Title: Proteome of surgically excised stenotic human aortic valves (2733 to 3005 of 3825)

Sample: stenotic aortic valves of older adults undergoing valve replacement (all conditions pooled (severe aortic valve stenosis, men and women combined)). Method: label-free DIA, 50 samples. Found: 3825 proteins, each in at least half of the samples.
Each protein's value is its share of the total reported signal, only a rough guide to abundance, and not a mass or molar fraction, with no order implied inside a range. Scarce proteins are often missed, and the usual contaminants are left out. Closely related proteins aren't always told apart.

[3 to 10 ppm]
gene_name,name
AAK1,AP2-associated protein kinase 1
ABHD11,sn-1-specific diacylglycerol lipase ABHD11
ACBD3,Golgi resident protein GCP60
ACSF2,"Medium-chain acyl-CoA ligase ACSF2, mitochondrial"
ACSS2,"Acetyl-coenzyme A synthetase, cytoplasmic"
ACSS3,"Acyl-CoA synthetase short-chain family member 3, mitochondrial"
ACYP1,Acylphosphatase-1
ADO,2-aminoethanethiol dioxygenase
ADPRH,ADP-ribosylhydrolase ARH1
ADSL,Adenylosuccinate lyase
AGPS,"Alkyldihydroxyacetonephosphate synthase, peroxisomal"
AHSP,Alpha-hemoglobin-stabilizing protein
AIF1L,Allograft inflammatory factor 1-like
ALDH1A3,Retinaldehyde dehydrogenase 3
ALG5,Dolichyl-phosphate beta-glucosyltransferase
ANO10,Anoctamin-10
AP1G1,AP-1 complex subunit gamma-1
AP3M1,AP-3 complex subunit mu-1
APOOL,MICOS complex subunit MIC27
ARAP1,"Arf-GAP with Rho-GAP domain, ANK repeat and PH domain-containing protein 1"
ARPIN,Arpin
ASPA,Aspartoacylase
ATP6V1C1,V-type proton ATPase subunit C 1
ATXN10,Ataxin-10
AXL,Tyrosine-protein kinase receptor UFO
BABAM2,BRISC and BRCA1-A complex member 2
BAD,Bcl2-associated agonist of cell death
BCAT2,"Branched-chain-amino-acid aminotransferase, mitochondrial"
BCKDHA,"2-oxoisovalerate dehydrogenase subunit alpha, mitochondrial"
BMPER,BMP-binding endothelial regulator protein
BORCS5,BLOC-1-related complex subunit 5
BTN3A3,Butyrophilin subfamily 3 member A3
CACNA2D2,Voltage-dependent calcium channel subunit alpha-2/delta-2
CASP3,Caspase-3
CCDC22,Coiled-coil domain-containing protein 22
CCDC93,Coiled-coil domain-containing protein 93
CCL19,C-C motif chemokine 19
CD302,CD302 antigen
CD36,Platelet glycoprotein 4
CDH2,Cadherin-2
CEMIP,Cell migration-inducing and hyaluronan-binding protein
CES1P1,Putative inactive carboxylesterase 4
CFHR3,Complement factor H-related protein 3
CHORDC1,Cysteine and histidine-rich domain-containing protein 1
CHP1,Calcineurin B homologous protein 1
CHPF,Chondroitin sulfate synthase 2
CHRD,Chordin
CIAO1,Probable cytosolic iron-sulfur protein assembly protein CIAO1
CLINT1,Clathrin interactor 1
COMMD3,COMM domain-containing protein 3
COPS2,COP9 signalosome complex subunit 2
CPT2,"Carnitine O-palmitoyltransferase 2, mitochondrial"
CSNK2A1/CSNK2A3,Casein kinase II subunit alpha
CSNK2B,Casein kinase II subunit beta
CTPS2,CTP synthase 2
CUL5,Cullin-5
CYFIP2,Cytoplasmic FMR1-interacting protein 2
CYP1B1,Cytochrome P450 1B1
CYP20A1,Cytochrome P450 20A1
DDX19A/DDX19B,ATP-dependent RNA helicase DDX19A
DIPK2A,Divergent protein kinase domain 2A
DNAJC10,DnaJ homolog subfamily C member 10
DNM1,Dynamin-1
ECPAS,Proteasome adapter and scaffold protein ECM29
EEFSEC,Selenocysteine-specific elongation factor
EFL1,Elongation factor-like GTPase 1
EGLN1,Egl nine homolog 1
EHBP1L1,EH domain-binding protein 1-like protein 1
EIF1,Eukaryotic translation initiation factor 1
EIF2AK2,"Interferon-induced, double-stranded RNA-activated protein kinase"
EIF3D,Eukaryotic translation initiation factor 3 subunit D
EIF4G2,Eukaryotic translation initiation factor 4 gamma 2
EMC2,ER membrane protein complex subunit 2
EPS8,Epidermal growth factor receptor kinase substrate 8
ERAP2,Endoplasmic reticulum aminopeptidase 2
ERI3,ERI1 exoribonuclease 3
EVL,Ena/VASP-like protein
EXOC1,Exocyst complex component 1
EXOC2,Exocyst complex component 2
FAF1,FAS-associated factor 1
FAHD1,"Oxaloacetate tautomerase FAHD1, mitochondrial"
FAM114A2,Protein FAM114A2
FHL3,Four and a half LIM domains protein 3
FTO,Alpha-ketoglutarate-dependent dioxygenase FTO
GAMT,Guanidinoacetate N-methyltransferase
GATM,"Glycine amidinotransferase, mitochondrial"
GCN1,Stalled ribosome sensor GCN1
GFM1,"Elongation factor G, mitochondrial"
GLA,Alpha-galactosidase A
GLRX5,"Glutaredoxin-related protein 5, mitochondrial"
GLT8D1,Glycosyltransferase 8 domain-containing protein 1
GLUL,Glutamine synthetase
GMPR,GMP reductase 1
GNA14,Guanine nucleotide-binding protein subunit alpha-14
GOLGA2,Golgin subfamily A member 2
GOLGA3,Golgin subfamily A member 3
GOLGB1,Golgin subfamily B member 1
GPX7,Glutathione peroxidase 7
GSK3A,Glycogen synthase kinase-3 alpha
GSTM4,Glutathione S-transferase Mu 4
HCK,Tyrosine-protein kinase HCK
HDHD2,Haloacid dehalogenase-like hydrolase domain-containing protein 2
HDHD3,Haloacid dehalogenase-like hydrolase domain-containing protein 3
HEG1,Protein HEG homolog 1
HFE,Hereditary hemochromatosis protein
HGH1,Protein HGH1 homolog
HINT3,Adenosine 5'-monophosphoramidase HINT3
HLA-DMA,"HLA class II histocompatibility antigen, DM alpha chain"
HLA-DMB,"HLA class II histocompatibility antigen, DM beta chain"
HPGDS,Hematopoietic prostaglandin D synthase
HSPA4L,Heat shock 70 kDa protein 4L
HSPBP1,Hsp70-binding protein 1
HTATIP2,Protein HTATIP2
IDH3G,"Isocitrate dehydrogenase [NAD] subunit gamma, mitochondrial"
IFITM2,Interferon-induced transmembrane protein 2
IGBP1,Immunoglobulin-binding protein 1
IGSF8,Immunoglobulin superfamily member 8
IKBKG,NF-kappa-B essential modulator
INHBC,Inhibin beta C chain
ITGA8,Integrin alpha-8
ITGAX,Integrin alpha-X
ITLN1,Intelectin-1
JAK1,Tyrosine-protein kinase JAK1
KIF13B,Kinesin-like protein KIF13B
LCN2,Neutrophil gelatinase-associated lipocalin
LETM1,Mitochondrial proton/calcium exchanger protein
LILRB5,Leukocyte immunoglobulin-like receptor subfamily B member 5
LRPPRC,"Leucine-rich PPR motif-containing protein, mitochondrial"
LYN,Tyrosine-protein kinase Lyn
LZIC,Protein LZIC
MACF1,"Microtubule-actin cross-linking factor 1, isoforms 1/2/3/4/5"
MAGT1,Dolichyl-diphosphooligosaccharide--protein glycosyltransferase subunit MAGT1
MAP7D1,MAP7 domain-containing protein 1
MAVS,Mitochondrial antiviral-signaling protein
MCCC1,"Methylcrotonoyl-CoA carboxylase subunit alpha, mitochondrial"
MCCC2,"Methylcrotonoyl-CoA carboxylase beta chain, mitochondrial"
METAP1,Methionine aminopeptidase 1
MGLL,Monoglyceride lipase
MID1,E3 ubiquitin-protein ligase Midline-1
MIX23,Protein MIX23
MPC2,Mitochondrial pyruvate carrier 2
MTHFD1L,"Monofunctional C1-tetrahydrofolate synthase, mitochondrial"
MVB12A,Multivesicular body subunit 12A
NAA50,N-alpha-acetyltransferase 50
NAALADL2,Inactive N-acetylated-alpha-linked acidic dipeptidase-like protein 2
NADK2,"NAD kinase 2, mitochondrial"
NAGLU,Alpha-N-acetylglucosaminidase
NCK2,Cytoplasmic protein NCK2
NDUFS8,"NADH dehydrogenase [ubiquinone] iron-sulfur protein 8, mitochondrial"
NECTIN2,Nectin-2
NFIA,Nuclear factor 1 A-type
NLGN3/NLGN4Y/NLGN4X/…,Neuroligin-3
NOTCH3,Neurogenic locus notch homolog protein 3
NRBP1,Nuclear receptor-binding protein
NRGN,Neurogranin
NT5C2,Cytosolic purine 5'-nucleotidase
NUP155,Nuclear pore complex protein Nup155
NUP35,Nucleoporin NUP35
NUP85,Nuclear pore complex protein Nup85
OGA,Protein O-GlcNAcase
OSBP,Oxysterol-binding protein 1
OVCA2,Esterase OVCA2
OXR1,Oxidation resistance protein 1
PANK4,4'-phosphopantetheine phosphatase
PAPPA,Pappalysin-1
PCCA,"Propionyl-CoA carboxylase alpha chain, mitochondrial"
PCCB,"Propionyl-CoA carboxylase beta chain, mitochondrial"
PDIA5,Protein disulfide-isomerase A5
PGP,Glycerol-3-phosphate phosphatase
PHF5A,PHD finger-like domain-containing protein 5A
PHYHD1,Phytanoyl-CoA dioxygenase domain-containing protein 1
PI4KA,Phosphatidylinositol 4-kinase alpha
PIGS,GPI-anchor transamidase component PIGS
PITHD1,PITH domain-containing protein 1
PLCB3,"1-phosphatidylinositol 4,5-bisphosphate phosphodiesterase beta-3"
PLIN4,Perilipin-4
PLOD2,"Procollagen-lysine,2-oxoglutarate 5-dioxygenase 2"
PLSCR1,Phospholipid scramblase 1
POGLUT2,Protein O-glucosyltransferase 2
POLR2E,"DNA-directed RNA polymerases I, II, and III subunit RPABC1"
PON2,Serum paraoxonase/arylesterase 2
PPP1R9B,Neurabin-2
PPP2R5D,Serine/threonine-protein phosphatase 2A 56 kDa regulatory subunit delta isoform
PPP6C,Serine/threonine-protein phosphatase 6 catalytic subunit
PRB2/PRB1,Basic salivary proline-rich protein 2
PRPF8,Pre-mRNA-processing-splicing factor 8
PSIP1,PC4 and SFRS1-interacting protein
PTPN6,Tyrosine-protein phosphatase non-receptor type 6
PTPRF,Receptor-type tyrosine-protein phosphatase F
PTRH2,"Peptidyl-tRNA hydrolase 2, mitochondrial"
PVR,Poliovirus receptor
PYGM,"Glycogen phosphorylase, muscle form"
QPCT,Glutaminyl-peptide cyclotransferase
QTRT1,Queuine tRNA-ribosyltransferase catalytic subunit 1
RAB2B,Ras-related protein Rab-2B
RABEP1,Rab GTPase-binding effector protein 1
RAD50,DNA repair protein RAD50
RAVER1,Ribonucleoprotein PTB-binding 1
RBM39,RNA-binding protein 39
RBMX,"RNA-binding motif protein, X chromosome"
RBPMS,RNA-binding protein with multiple splicing
RCSD1,CapZ-interacting protein
RFTN1,Raftlin
RIDA,2-iminobutanoate/2-iminopropanoate deaminase
RNF114,E3 ubiquitin-protein ligase RNF114
RUSF1,RUS family member 1
SAFB2/SAFB,Scaffold attachment factor B2
SARDH,"Sarcosine dehydrogenase, mitochondrial"
SCLY,Selenocysteine lyase
SEPTIN4,Septin-4
SERPINB7,Serpin B7
SFN,14-3-3 protein sigma
SGTB,Small glutamine-rich tetratricopeptide repeat-containing protein beta
SIAE,Sialate O-acetylesterase
SKIC2,Superkiller complex protein 2
SLC2A13,Proton myo-inositol cotransporter
SLC39A14,Metal cation symporter ZIP14
SMAD2,Mothers against decapentaplegic homolog 2
SNAP29,Synaptosomal-associated protein 29
SNAPIN,SNARE-associated protein Snapin
SNRNP40,U5 small nuclear ribonucleoprotein 40 kDa protein
SNX4,Sorting nexin-4
SRC,Proto-oncogene tyrosine-protein kinase Src
SRP68,Signal recognition particle subunit SRP68
SRSF11,Serine/arginine-rich splicing factor 11
SSH3,Protein phosphatase Slingshot homolog 3
SSPN,Sarcospan
STAMBP,STAM-binding protein
STAU1,Double-stranded RNA-binding protein Staufen homolog 1
STIM1,Stromal interaction molecule 1
STON1,Stonin-1
STRN,Striatin
STRN3,Striatin-3
STT3B,Dolichyl-diphosphooligosaccharide--protein glycosyltransferase subunit STT3B
STUB1,E3 ubiquitin-protein ligase CHIP
SUMF1,Formylglycine-generating enzyme
SYNE3,Nesprin-3
SYNGR1,Synaptogyrin-1
TBC1D13,TBC1 domain family member 13
TBC1D15,TBC1 domain family member 15
TBCD,Tubulin-specific chaperone D
TBL1X/TBL1XR1,F-box-like/WD repeat-containing protein TBL1X
TCIRG1,V-type proton ATPase 116 kDa subunit a 3
THBD,Thrombomodulin
TIA1,Cytotoxic granule associated RNA binding protein TIA1
TIMM50,Mitochondrial import inner membrane translocase subunit TIM50
TJP2,Tight junction protein 2
TK2,"Thymidine kinase 2, mitochondrial"
TM9SF1,Transmembrane 9 superfamily member 1
TMEM11,"Transmembrane protein 11, mitochondrial"
TMEM65,Transmembrane protein 65
TMOD2,Tropomodulin-2
TMTC3,Protein O-mannosyl-transferase TMTC3
TMX2,Thioredoxin-related transmembrane protein 2
TOR1B,Torsin-1B
TP53I3,Quinone oxidoreductase PIG3
TPPP,Tubulin polymerization-promoting protein
TPRG1L,Tumor protein p63-regulated gene 1-like protein
TPST1,Protein-tyrosine sulfotransferase 1
TRAPPC4,Trafficking protein particle complex subunit 4
TSTD1,Thiosulfate:glutathione sulfurtransferase
TXLNA,Alpha-taxilin
UCHL5,Ubiquitin carboxyl-terminal hydrolase isozyme L5
UFL1,E3 UFM1-protein ligase 1
VAC14,Protein VAC14 homolog
VPS37C,Vacuolar protein sorting-associated protein 37C
VPS45,Vacuolar protein sorting-associated protein 45
WNK1,Serine/threonine-protein kinase WNK1
XPO7,Exportin-7
YIPF5,Protein YIPF5
YIPF6,Protein YIPF6
ZFPL1,Zinc finger protein-like 1
ZPR1,Zinc finger protein ZPR1